Title: Large ribosomal subunit protein mL67 (mhr1) in Neurospora crassa [Q7RYM5]

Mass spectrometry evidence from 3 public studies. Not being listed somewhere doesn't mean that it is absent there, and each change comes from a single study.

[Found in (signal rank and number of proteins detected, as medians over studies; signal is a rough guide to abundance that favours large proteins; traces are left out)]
* cultured cells  #1300 of 3200 (2 studies, 1100 to 1500)
* mycelium  #1600 of 3600 (1 study)
* conidia  #2200 of 3600 (1 study)